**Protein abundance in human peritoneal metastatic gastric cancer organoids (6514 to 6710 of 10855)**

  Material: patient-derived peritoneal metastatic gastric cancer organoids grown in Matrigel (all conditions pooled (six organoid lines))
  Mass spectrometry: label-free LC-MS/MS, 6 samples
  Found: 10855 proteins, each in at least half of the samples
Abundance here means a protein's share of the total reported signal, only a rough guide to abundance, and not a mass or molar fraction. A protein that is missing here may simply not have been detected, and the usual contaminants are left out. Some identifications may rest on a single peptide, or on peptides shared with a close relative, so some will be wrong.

| Gene name | Abundance (ppm) | Seen in |
| --- | --- | --- |
| TAF5L | 11 | 6/6 |
| EHF | 11 | 5/6 |
| ELP6 | 11 | 6/6 |
| MOSPD1 | 11 | 6/6 |
| LARP1B | 11 | 6/6 |
| CEP97 | 11 | 6/6 |
| TMEM254 | 11 | 3/6 |
| UBTD2 | 11 | 6/6 |
| ZCCHC3 | 11 | 6/6 |
| PAM | 11 | 6/6 |
| MAGI1 | 11 | 6/6 |
| IGFBP4 | 11 | 4/6 |
| ABAT | 11 | 6/6 |
| DPP8 | 11 | 6/6 |
| SAMD1 | 11 | 6/6 |
| CDC42BPG | 11 | 6/6 |
| PMS2P11 | 11 | 6/6 |
| MOCOS | 11 | 6/6 |
| SLC25A29 | 11 | 6/6 |
| KCTD18 | 11 | 6/6 |
| NAB1 | 11 | 6/6 |
| MPZL2 | 11 | 6/6 |
| NFYA | 11 | 6/6 |
| RAB2B | 11 | 6/6 |
| RLIG1 | 11 | 6/6 |
| RIOK1 | 11 | 6/6 |
| L3MBTL2 | 11 | 6/6 |
| RIT1 | 11 | 5/6 |
| GRTP1 | 11 | 6/6 |
| FREM2 | 11 | 6/6 |
| PHACTR2 | 11 | 6/6 |
| TEX30 | 11 | 6/6 |
| VPS13D | 11 | 6/6 |
| NEFL | 11 | 4/6 |
| E2F4 | 11 | 6/6 |
| DYSF | 11 | 6/6 |
| DCAF5 | 11 | 6/6 |
| ATP11C | 11 | 6/6 |
| ATG101 | 11 | 6/6 |
| CIZ1 | 11 | 6/6 |
| ABI2 | 11 | 5/6 |
| C2CD2L | 11 | 6/6 |
| CROT | 11 | 6/6 |
| PLXNA3 | 11 | 6/6 |
| SLC7A6 | 11 | 5/6 |
| TRAF3 | 11 | 6/6 |
| TBPL1 | 11 | 6/6 |
| ARMC9 | 11 | 6/6 |
| DUSP11 | 11 | 6/6 |
| CALCOCO1 | 11 | 6/6 |
| ZNF592 | 11 | 6/6 |
| TTC39B | 11 | 6/6 |
| CDK13 | 11 | 6/6 |
| CRIPT | 11 | 6/6 |
| FRMD7 | 11 | 5/6 |
| TMEM186 | 11 | 6/6 |
| GNPTAB | 11 | 6/6 |
| FBXO45 | 11 | 6/6 |
| RANBP6 | 11 | 6/6 |
| PLAT | 11 | 5/6 |
| TTBK1 | 11 | 6/6 |
| ZFAND6 | 11 | 6/6 |
| ASDURF | 11 | 6/6 |
| TAF3 | 11 | 6/6 |
| CNOT6L | 11 | 6/6 |
| KDM5A | 11 | 6/6 |
| DIPK1A | 11 | 6/6 |
| NEK4 | 11 | 6/6 |
| ATAD5 | 11 | 6/6 |
| HLF | 11 | 6/6 |
| BLTP3B | 11 | 6/6 |
| ZNF574 | 11 | 6/6 |
| RASSF8 | 11 | 6/6 |
| CXCL11 | 11 | 6/6 |
| NSMCE4A | 11 | 6/6 |
| ZNF318 | 11 | 6/6 |
| COQ4 | 11 | 6/6 |
| EDEM1 | 11 | 6/6 |
| RAPGEF6 | 11 | 6/6 |
| GOLGA6L7 | 11 | 6/6 |
| TANC2 | 11 | 6/6 |
| CDCA2 | 11 | 6/6 |
| PRSS22 | 11 | 5/6 |
| IPO13 | 11 | 6/6 |
| RAI1 | 11 | 6/6 |
| RNF14 | 11 | 6/6 |
| POGLUT2 | 11 | 6/6 |
| TRIM24 | 11 | 6/6 |
| ULK3 | 11 | 6/6 |
| SAC3D1 | 11 | 6/6 |
| LCP2 | 11 | 6/6 |
| PPP4R3B | 11 | 6/6 |
| ADAMTS18 | 11 | 5/6 |
| TRAF7 | 11 | 6/6 |
| MSL2 | 11 | 6/6 |
| PLEKHM1 | 11 | 6/6 |
| ALDH1L1 | 11 | 6/6 |
| EIF4ENIF1 | 11 | 6/6 |
| KATNA1 | 11 | 6/6 |
| FGFR1OP2 | 11 | 6/6 |
| TRAF6 | 11 | 6/6 |
| RNF123 | 11 | 6/6 |
| SNAP47 | 11 | 6/6 |
| DDHD2 | 11 | 6/6 |
| AP1AR | 11 | 6/6 |
| MTMR11 | 11 | 6/6 |
| ZCRB1 | 11 | 6/6 |
| PMS2 | 11 | 6/6 |
| EMSY | 11 | 6/6 |
| NMNAT3 | 11 | 5/6 |
| TBC1D2B | 11 | 6/6 |
| CPB1 | 11 | 6/6 |
| ASAP3 | 11 | 3/6 |
| MTFR1 | 11 | 6/6 |
| INPP5D | 11 | 6/6 |
| COBLL1 | 11 | 6/6 |
| CASQ2 | 11 | 6/6 |
| USP22 | 11 | 6/6 |
| KIAA1191 | 11 | 6/6 |
| WDR73 | 11 | 6/6 |
| KRIT1 | 11 | 6/6 |
| SLC1A1 | 11 | 6/6 |
| ADGRV1 | 11 | 6/6 |
| ZBTB40 | 11 | 6/6 |
| ALKBH7 | 11 | 6/6 |
| SLC38A5 | 11 | 5/6 |
| ALKBH4 | 11 | 6/6 |
| UBE2B | 11 | 6/6 |
| CHPF | 11 | 6/6 |
| ZMYM3 | 11 | 6/6 |
| ST3GAL5 | 11 | 6/6 |
| AS3MT | 11 | 6/6 |
| DERL2 | 11 | 6/6 |
| ARHGAP21 | 11 | 6/6 |
| TAF6L | 11 | 6/6 |
| SIRT3 | 11 | 6/6 |
| HIP1 | 11 | 6/6 |
| SNX14 | 11 | 6/6 |
| ELP5 | 11 | 6/6 |
| PLCG2 | 11 | 6/6 |
| ARHGAP32 | 11 | 6/6 |
| TNFAIP1 | 11 | 6/6 |
| NCOA2 | 11 | 6/6 |
| CLEC16A | 11 | 6/6 |
| PDCD2 | 11 | 6/6 |
| FOXP4 | 11 | 6/6 |
| THBS2 | 11 | 6/6 |
| DNAJC30 | 11 | 6/6 |
| SIN3B | 11 | 6/6 |
| SMARCAL1 | 11 | 6/6 |
| MPP1 | 11 | 6/6 |
| RELL1 | 11 | 6/6 |
| STARD3 | 11 | 6/6 |
| PXMP4 | 11 | 6/6 |
| PSRC1 | 11 | 6/6 |
| CFAP36 | 11 | 6/6 |
| HNF4G | 11 | 6/6 |
| C1orf43 | 11 | 6/6 |
| RSPRY1 | 11 | 6/6 |
| NOS2 | 11 | 5/6 |
| SLC6A8 | 11 | 6/6 |
| ATP6V0D2 | 11 | 5/6 |
| PRR12 | 11 | 6/6 |
| EMC9 | 11 | 6/6 |
| PSAPL1 | 11 | 6/6 |
| FKRP | 11 | 6/6 |
| MGAM2 | 11 | 6/6 |
| HGFAC | 11 | 6/6 |
| RCOR3 | 11 | 6/6 |
| SIRT1 | 11 | 6/6 |
| SERAC1 | 11 | 6/6 |
| MZT2B | 11 | 6/6 |
| WDR76 | 11 | 6/6 |
| TSNAXIP1 | 11 | 5/6 |
| DPYS | 11 | 6/6 |
| LPIN3 | 11 | 6/6 |
| DFFB | 11 | 6/6 |
| CEP290 | 11 | 6/6 |
| UGT1A3 | 11 | 5/6 |
| IKBKB | 11 | 6/6 |
| EXPH5 | 11 | 6/6 |
| SP110 | 11 | 6/6 |
| ANKRD27 | 11 | 6/6 |
| MARF1 | 11 | 6/6 |
| FILIP1 | 11 | 3/6 |
| TUFT1 | 11 | 6/6 |
| ZNF217 | 11 | 6/6 |
| UXT | 11 | 6/6 |
| MITD1 | 11 | 6/6 |
| CNTRL | 11 | 6/6 |
| PLAU | 11 | 5/6 |
| TLE1 | 10 | 6/6 |
| NIBAN1 | 10 | 6/6 |
| AMIGO3 | 10 | 5/6 |
| MAST4 | 10 | 6/6 |
| KBTBD7 | 10 | 6/6 |
| CADPS2 | 10 | 6/6 |